== Sus scrofa CFH, Complement factor H [A0A287BD18] ==

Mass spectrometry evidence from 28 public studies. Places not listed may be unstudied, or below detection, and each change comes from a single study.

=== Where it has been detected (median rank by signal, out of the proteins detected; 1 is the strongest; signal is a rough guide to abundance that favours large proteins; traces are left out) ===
  breast | rank 22 of 2200 (1 study)
  blood plasma | rank 24 of 1000 (1 study)
  cerebrospinal fluid | rank 22 of 740 (1 study)
  glomerulus | rank 51 of 1400 (1 study)
  blood serum | rank 44 of 320 (1 study)
  lung | rank 490 of 6100 (1 study)
  pituitary gland | rank 550 of 6400 (1 study)
  lung upper lobe | rank 380 of 2900 (1 study)
  lung | rank 500 of 4600 (1 study)
  lung lower lobe | rank 570 of 3200 (1 study)
  artery | rank 530 of 2100 (1 study)
  ileum | rank 680 of 3300 (1 study)
  fermented sausage (Sus scrofa with Lactococcus lactis) | rank 580 of 1900 (1 study)
  right atrium | rank 970 of 5200 (1 study)
  liver | rank 980 of 3700 (2 studies, 640 to 1300)
  left ventricle | rank 1200 of 5000 (1 study)
  right ventricle | rank 1200 of 5000 (1 study)
  endometrium | rank 1300 of 5100 (1 study)
  cecum | rank 1100 of 3500 (1 study)
  left atrium | rank 1400 of 5200 (1 study)
  heart | rank 1100 of 2400 (1 study)
  jejunum (Sus scrofa domesticus with Porcine epidemic diarrhea virus) | rank 880 of 1300 (1 study)
  skeletal muscle | rank 1600 of 3000 (1 study)
  proximal colon | rank 1800 of 3500 (1 study)
  duodenum | rank 1800 of 3500 (1 study)
  kidney | rank 1900 of 3300 (1 study)
  jejunum | rank 2200 of 3500 (1 study)
  distal colon | rank 2200 of 3200 (1 study)
  pancreas | rank 3200 of 6500 (2 studies, 2800 to 3600)
  pancreatic ductal organoids | rank 3900 of 8300 (1 study)

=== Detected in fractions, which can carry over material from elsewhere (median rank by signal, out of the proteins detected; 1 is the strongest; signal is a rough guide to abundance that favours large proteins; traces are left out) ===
  blood plasma, depleted of abundant proteins | rank 35 of 620 (2 studies, 28 to 42)
  breast, decellularized extracellular matrix | rank 68 of 1300 (1 study)
  seminal plasma, extracellular vesicles | rank 120 of 1500 (4 studies, 96 to 250)

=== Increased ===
  skeletal muscle (tibialis cranialis) of 3.5-month-old pigs | Duchenne muscular dystrophy model (DMD exon 52 deletion) vs wild type | 1.9x (n=3)

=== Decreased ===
  lung biopsies of anaesthetised Yorkshire pigs | endpoint after lavage and harmful ventilation vs before injury | 4.1x (n=2)